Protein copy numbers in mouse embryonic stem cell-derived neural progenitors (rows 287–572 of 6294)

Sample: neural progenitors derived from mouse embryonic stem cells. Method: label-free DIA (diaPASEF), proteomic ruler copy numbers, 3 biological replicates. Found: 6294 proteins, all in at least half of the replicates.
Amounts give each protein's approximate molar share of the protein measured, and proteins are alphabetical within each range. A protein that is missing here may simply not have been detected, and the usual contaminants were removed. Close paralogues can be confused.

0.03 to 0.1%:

| gene | name |
| --- | --- |
| Acat2 | Acetyl-CoA acetyltransferase, cytosolic |
| Acot7 | Cytosolic acyl coenzyme A thioester hydrolase |
| Acp1 | Low molecular weight phosphotyrosine protein phosphatase |
| Acyp1 | Acylphosphatase-1 |
| Adrm1 | Proteasomal ubiquitin receptor ADRM1 |
| Ahsa1 | Activator of 90 kDa heat shock protein ATPase homolog 1 |
| Aimp1 | Aminoacyl tRNA synthase complex-interacting multifunctional protein 1 |
| Ak2 | Adenylate kinase 2, mitochondrial |
| Akr1b1 | Aldo-keto reductase family 1 member B1 |
| Aldoa | Fructose-bisphosphate aldolase A |
| Anp32e | Acidic leucine-rich nuclear phosphoprotein 32 family member E |
| Apex1 | DNA repair nuclease/redox regulator APEX1 |
| Api5 | Apoptosis inhibitor 5 |
| Arl2 | ADP-ribosylation factor-like protein 2 |
| Arl3 | ADP-ribosylation factor-like protein 3 |
| Arpc3 | Actin-related protein 2/3 complex subunit 3 |
| Atox1 | Copper transport protein ATOX1 |
| Atp5f1c | ATP synthase F(1) complex subunit gamma, mitochondrial |
| Atp5mg | ATP synthase F(0) complex subunit g, mitochondrial |
| Atp5mk | ATP synthase F(0) complex subunit k, mitochondrial |
| Atp5pd | ATP synthase peripheral stalk subunit d, mitochondrial |
| Atp6v1g1 | V-type proton ATPase subunit G 1 |
| Basp1 | Brain acid soluble protein 1 |
| Bola2 | BolA-like protein 2 |
| Btf3l4 | Transcription factor BTF3 homolog 4 |
| Bub3 | Mitotic checkpoint protein BUB3 |
| Cacybp | Calcyclin-binding protein |
| Calr | Calreticulin |
| Calu | Calumenin |
| Canx | Calnexin |
| Casp3 | Caspase-3 |
| Casp6 | Caspase-6 |
| Cbx1 | Chromobox protein homolog 1 |
| Cbx3 | Chromobox protein homolog 3 |
| Cct2 | T-complex protein 1 subunit beta |
| Cct4 | T-complex protein 1 subunit delta |
| Cct5 | T-complex protein 1 subunit epsilon |
| Cct7 | T-complex protein 1 subunit eta |
| Cdc37 | Hsp90 co-chaperone Cdc37 |
| Cdc42 | Cell division control protein 42 homolog |
| Cfdp1 | Craniofacial development protein 1 |
| Clic4 | Chloride intracellular channel protein 4 |
| Cnpy2 | Protein canopy homolog 2 |
| Coa3 | Cytochrome c oxidase assembly factor 3 homolog, mitochondrial |
| Cox4i1 | Cytochrome c oxidase subunit 4 isoform 1, mitochondrial |
| Cox5a | Cytochrome c oxidase subunit 5A, mitochondrial |
| Cs | Citrate synthase, mitochondrial |
| Csnk2a1 | Casein kinase II subunit alpha |
| Csnk2b | Casein kinase II subunit beta |
| Cyb5b | Cytochrome b5 type B |
| Dcakd | Dephospho-CoA kinase domain-containing protein |
| Ddx18 | ATP-dependent RNA helicase DDX18 |
| Ddx39b | Spliceosome RNA helicase Ddx39b |
| Ddx3y/Ddx3x | ATP-dependent RNA helicase DDX3Y |
| Ddx5 | Probable ATP-dependent RNA helicase DDX5 |
| Ddx6 | Probable ATP-dependent RNA helicase DDX6 |
| Dek | Protein DEK |
| Dnajc9 | DnaJ homolog subfamily C member 9 |
| Dpy30 | Protein dpy-30 homolog |
| Dpysl2 | Dihydropyrimidinase-related protein 2 |
| Dut | Deoxyuridine 5'-triphosphate nucleotidohydrolase |
| Eif2s1 | Eukaryotic translation initiation factor 2 subunit 1 |
| Eif2s2 | Eukaryotic translation initiation factor 2 subunit 2 |
| Eif3h | Eukaryotic translation initiation factor 3 subunit H |
| Eif3j1/Eif3j2 | Eukaryotic translation initiation factor 3 subunit J-A |
| Eif3k | Eukaryotic translation initiation factor 3 subunit K |
| Eif3m | Eukaryotic translation initiation factor 3 subunit M |
| Eif4a3 | Eukaryotic initiation factor 4A-III |
| Eif4h | Eukaryotic translation initiation factor 4H |
| Eif6 | Eukaryotic translation initiation factor 6 |
| Elob | Elongin-B |
| Eloc | Elongin-C |
| Erp29 | Endoplasmic reticulum resident protein 29 |
| Exosc4 | Exosome complex component RRP41 |
| Fdps | Farnesyl pyrophosphate synthase |
| Fkbp2 | Peptidyl-prolyl cis-trans isomerase FKBP2 |
| Fkbp3 | Peptidyl-prolyl cis-trans isomerase FKBP3 |
| Fubp1 | Far upstream element-binding protein 1 |
| G3bp1 | Ras GTPase-activating protein-binding protein 1 |
| Gdi2 | Rab GDP dissociation inhibitor beta |
| Get3 | ATPase GET3 |
| Glod4 | Glyoxalase domain-containing protein 4 |
| Glrx3 | Glutaredoxin-3 |
| Gnai2 | Guanine nucleotide-binding protein G(i) subunit alpha-2 |
| Gng5 | Guanine nucleotide-binding protein G(I)/G(S)/G(O) subunit gamma-5 |
| Got2 | Aspartate aminotransferase, mitochondrial |
| Grpel1 | GrpE protein homolog 1, mitochondrial |
| Gsta4 | Glutathione S-transferase A4 |
| H1f10 | H1 histone family, member X |
| Hadh | Hydroxyacyl-coenzyme A dehydrogenase, mitochondrial |
| Hdgf | Hepatoma-derived growth factor |
| Hmgcs1 | Hydroxymethylglutaryl-CoA synthase, cytoplasmic |
| Hmgn1 | Non-histone chromosomal protein HMG-14 |
| Hnrnpa0 | Heterogeneous nuclear ribonucleoprotein A0 |
| Hnrnpf | Heterogeneous nuclear ribonucleoprotein F |
| Hnrnph1 | Heterogeneous nuclear ribonucleoprotein H |
| Hnrnpl | Heterogeneous nuclear ribonucleoprotein L |
| Hnrnpm | Heterogeneous nuclear ribonucleoprotein M |
| Hpcal1 | Hippocalcin-like protein 1 |
| Hsp90b1 | Endoplasmin |
| Hspa9 | Stress-70 protein, mitochondrial |
| Hypk | Huntingtin-interacting protein K |
| Ilf2 | Interleukin enhancer-binding factor 2 |
| Impdh2 | Inosine-5'-monophosphate dehydrogenase 2 |
| Itpa | Inosine triphosphate pyrophosphatase |
| Jpt1 | Jupiter microtubule associated homolog 1 |
| Jpt2 | Jupiter microtubule associated homolog 2 |
| Khdrbs1 | KH domain-containing, RNA-binding, signal transduction-associated protein 1 |
| Kpna2 | Importin subunit alpha-1 |
| Lin28a | Protein lin-28 homolog A |
| Lmnb1 | Lamin-B1 |
| Lsm3 | U6 snRNA-associated Sm-like protein LSm3 |
| Lsm5 | U6 snRNA-associated Sm-like protein LSm5 |
| Magoh | Protein mago nashi homolog |
| Mat2a | S-adenosylmethionine synthase isoform type-2 |
| Mat2b | Methionine adenosyltransferase 2 subunit beta |
| Mcrip1 | Mapk-regulated corepressor-interacting protein 1 |
| Mrpl12 | Large ribosomal subunit protein bL12m |
| Mtco2 | Cytochrome c oxidase subunit 2 |
| Mtpn | Myotrophin |
| Myg1 | MYG1 exonuclease |
| Myl12a | Myosin, light chain 12A, regulatory, non-sarcomeric |
| Myl6 | Myosin light polypeptide 6 |
| Myl9 | Myosin regulatory light polypeptide 9 |
| Myo5a | Unconventional myosin-Va |
| Ndufa13 | NADH dehydrogenase [ubiquinone] 1 alpha subcomplex subunit 13 |
| Ndufa2 | NADH dehydrogenase [ubiquinone] 1 alpha subcomplex subunit 2 |
| Ndufab1 | Acyl carrier protein, mitochondrial |
| Ndufb3 | NADH dehydrogenase [ubiquinone] 1 beta subcomplex subunit 3 |
| Ndufc2 | NADH dehydrogenase [ubiquinone] 1 subunit C2 |
| Nedd8 | Ubiquitin-like protein NEDD8 |
| Nhp2 | H/ACA ribonucleoprotein complex subunit 2 |
| Nono | Non-POU domain-containing octamer-binding protein |
| Nop10 | H/ACA ribonucleoprotein complex subunit 3 |
| Npm3 | Nucleoplasmin-3 |
| Nras | GTPase NRas |
| Nsdhl | Sterol-4-alpha-carboxylate 3-dehydrogenase, decarboxylating |
| Nsfl1c | NSFL1 cofactor p47 |
| Nudcd2 | NudC domain-containing protein 2 |
| Nudt21 | Cleavage and polyadenylation specificity factor subunit 5 |
| Nudt5 | ADP-sugar pyrophosphatase |
| Nutf2 | Nuclear transport factor 2 |
| Otub1 | Ubiquitin thioesterase OTUB1 |
| P4hb | Protein disulfide-isomerase |
| Pabpn1 | Polyadenylate-binding protein 2 |
| Pafah1b3 | Platelet-activating factor acetylhydrolase IB subunit alpha1 |
| Paics | Bifunctional phosphoribosylaminoimidazole carboxylase/phosphoribosylaminoimidazole succinocarboxamide synthetase |
| Parp1 | Poly [ADP-ribose] polymerase 1 |
| Pcnp | PEST proteolytic signal-containing nuclear protein |
| Pdap1 | 28 kDa heat- and acid-stable phosphoprotein |
| Pdia6 | Protein disulfide-isomerase A6 |
| Pecr | Peroxisomal trans-2-enoyl-CoA reductase |
| Pfdn1 | Prefoldin subunit 1 |
| Pfdn2 | Prefoldin subunit 2 |
| Pfdn5 | Prefoldin subunit 5 |
| Pgls | 6-phosphogluconolactonase |
| Phb2 | Prohibitin-2 |
| Phgdh | D-3-phosphoglycerate dehydrogenase |
| Pin4 | Peptidyl-prolyl cis-trans isomerase NIMA-interacting 4 |
| Polr2k | DNA-directed RNA polymerases I, II, and III subunit RPABC4 |
| Polr2l | DNA-directed RNA polymerases I, II, and III subunit RPABC5 |
| Ppib | Peptidyl-prolyl cis-trans isomerase B |
| Ppid | Peptidyl-prolyl cis-trans isomerase D |
| Ppih | Peptidyl-prolyl cis-trans isomerase H |
| Ppil1 | Peptidyl-prolyl cis-trans isomerase-like 1 |
| Ppp1cc | Serine/threonine-protein phosphatase PP1-gamma catalytic subunit |
| Ppp2cb/Ppp2ca | Serine/threonine-protein phosphatase 2A catalytic subunit beta isoform |
| Ppp2r1a | Serine/threonine-protein phosphatase 2A 65 kDa regulatory subunit A alpha isoform |
| Prdx3 | Thioredoxin-dependent peroxide reductase, mitochondrial |
| Prpf19 | Pre-mRNA-processing factor 19 |
| Psat1 | Phosphoserine aminotransferase |
| Psip1 | PC4 and SFRS1-interacting protein |
| Psma1 | Proteasome subunit alpha type-1 |
| Psma2 | Proteasome subunit alpha type-2 |
| Psma3 | Proteasome subunit alpha type-3 |
| Psma4 | Proteasome subunit alpha type-4 |
| Psma5 | Proteasome subunit alpha type-5 |
| Psmb1 | Proteasome subunit beta type-1 |
| Psmb2 | Proteasome subunit beta type-2 |
| Psmb4 | Proteasome subunit beta type-4 |
| Psmb5 | Proteasome subunit beta type-5 |
| Psmb6 | Proteasome subunit beta type-6 |
| Psmc2 | 26S proteasome regulatory subunit 7 |
| Psmc3 | 26S proteasome regulatory subunit 6A |
| Psmc5 | 26S proteasome regulatory subunit 8 |
| Psmd11 | 26S proteasome non-ATPase regulatory subunit 11 |
| Psmd6 | 26S proteasome non-ATPase regulatory subunit 6 |
| Psmd7 | 26S proteasome non-ATPase regulatory subunit 7 |
| Psme3 | Proteasome activator complex subunit 3 |
| Ptms | Parathymosin |
| Qki | KH domain-containing RNA-binding protein QKI |
| Rab11b/Rab11a | Ras-related protein Rab-11B |
| Rab14 | Ras-related protein Rab-14 |
| Rab18 | Ras-related protein Rab-18 |
| Rab1b | Ras-related protein Rab-1B |
| Rab2a/Rab2b | Ras-related protein Rab-2A |
| Rab7a | Ras-related protein Rab-7a |
| Rac3/Rac1/Rac2 | Ras-related C3 botulinum toxin substrate 3 |
| Rap1b | Ras-related protein Rap-1b |
| Rbbp4 | Histone-binding protein RBBP4 |
| Rbm8a | RNA-binding protein 8A |
| Rcc2 | Protein RCC2 |
| Rhoa | Transforming protein RhoA |
| Rida | 2-iminobutanoate/2-iminopropanoate deaminase |
| Rnps1 | RNA-binding protein with serine-rich domain 1 |
| Rpa2 | Replication protein A 32 kDa subunit |
| Rpa3 | Replication protein A 14 kDa subunit |
| Rpl22l1 | Ribosomal protein eL22-like 1 |
| Rpl9 | Large ribosomal subunit protein uL6 |
| Rps17 | Small ribosomal subunit protein eS17 |
| RTRAF | RNA transcription, translation and transport factor protein |
| Ruvbl1 | RuvB-like 1 |
| Sdhb | Succinate dehydrogenase [ubiquinone] iron-sulfur subunit, mitochondrial |
| Sec11a | Signal peptidase complex catalytic subunit SEC11A |
| Septin2 | Septin-2 |
| Serbp1 | SERPINE1 mRNA-binding protein 1 |
| Sf3b5 | Splicing factor 3B subunit 5 |
| Sf3b6 | Splicing factor 3B subunit 6 |
| Sfpq | Splicing factor, proline- and glutamine-rich |
| Sh3bgrl | Adapter Sh3bgrl |
| Sh3bgrl3 | SH3 domain-binding glutamic acid-rich-like protein 3 |
| Skp1 | S-phase kinase-associated protein 1 |
| Slc2a1 | Solute carrier family 2, facilitated glucose transporter member 1 |
| Snf8 | Vacuolar-sorting protein SNF8 |
| Snrnp70 | U1 small nuclear ribonucleoprotein 70 kDa |
| Snrpa | U1 small nuclear ribonucleoprotein A |
| Snrpa1 | U2 small nuclear ribonucleoprotein A' |
| Snrpb | Small nuclear ribonucleoprotein-associated protein B |
| Snrpc | U1 small nuclear ribonucleoprotein C |
| Spcs1 | Signal peptidase complex subunit 1 |
| Spcs2 | Signal peptidase complex subunit 2 |
| Srm | Spermidine synthase |
| Srp14 | Signal recognition particle 14 kDa protein |
| Srp9 | Signal recognition particle 9 kDa protein |
| Srsf9 | Serine/arginine-rich splicing factor 9 |
| St13 | Hsc70-interacting protein |
| Stmn2 | Stathmin-2 |
| Swi5 | DNA repair protein SWI5 homolog |
| Syncrip | Heterogeneous nuclear ribonucleoprotein Q |
| Tardbp | TAR DNA-binding protein 43 |
| Tcea1 | Transcription elongation factor A protein 1 |
| Tcp1 | T-complex protein 1 subunit alpha |
| Tecr | Very-long-chain enoyl-CoA reductase |
| Timm10 | Mitochondrial import inner membrane translocase subunit Tim10 |
| Tkt | Transketolase |
| Tma7 | Translation machinery-associated protein 7 |
| Tmed10 | Transmembrane emp24 domain-containing protein 10 |
| Tmem263 | Transmembrane protein 263 |
| Tomm22 | Mitochondrial import receptor subunit TOM22 homolog |
| Tpd52l2 | Tumor protein D54 |
| Tpm4 | Tropomyosin alpha-4 chain |
| Tra2b | Transformer-2 protein homolog beta |
| Triap1 | TP53-regulated inhibitor of apoptosis 1 |
| Trim28 | Transcription intermediary factor 1-beta |
| Tubb2a/Tubb2b | Tubulin beta-2A chain |
| Tubb6 | Tubulin beta-6 chain |
| Txndc12 | Thioredoxin domain-containing protein 12 |
| U2af2 | Splicing factor U2AF 65 kDa subunit |
| Ube2k | Ubiquitin-conjugating enzyme E2 K |
| Ube2l3 | Ubiquitin-conjugating enzyme E2 L3 |
| Ube2m | NEDD8-conjugating enzyme Ubc12 |
| Ube2v1 | Ubiquitin-conjugating enzyme E2 variant 1 |
| Uqcr10 | Cytochrome b-c1 complex subunit 9 |
| Uqcrb | Cytochrome b-c1 complex subunit 7 |
| Uqcrfs1 | Cytochrome b-c1 complex subunit Rieske, mitochondrial |
| Uqcrh | Cytochrome b-c1 complex subunit 6, mitochondrial |
| Vbp1 | Prefoldin subunit 3 |
| Vcp | Transitional endoplasmic reticulum ATPase |
| Vdac1 | Non-selective voltage-gated ion channel VDAC1 |
| Vdac2 | Non-selective voltage-gated ion channel VDAC2 |
| Vdac3 | Non-selective voltage-gated ion channel VDAC3 |
| Ywhag | 14-3-3 protein gamma |

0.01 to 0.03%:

| gene | name |
| --- | --- |
| Atp5pb | ATP synthase peripheral stalk subunit b, mitochondrial |
| Caprin1 | Caprin-1 |
| Cox7a2 | Cytochrome c oxidase subunit 7A2, mitochondrial |
| Cyb5r3 | NADH-cytochrome b5 reductase 3 |
| Eif4ebp1 | Eukaryotic translation initiation factor 4E-binding protein 1 |
| Gnb1 | Guanine nucleotide-binding protein G(I)/G(S)/G(T) subunit beta-1 |
| Hnrnph3 | Heterogeneous nuclear ribonucleoprotein H3 |
| Mlec | Malectin |
| Pfn2 | Profilin-2 |
| Rcc1 | Regulator of chromosome condensation |
| Ruvbl2 | RuvB-like 2 |
| Serpinh1 | Serpin H1 |
| Srsf2 | Serine/arginine-rich splicing factor 2 |
| Vapa | Vesicle-associated membrane protein-associated protein A |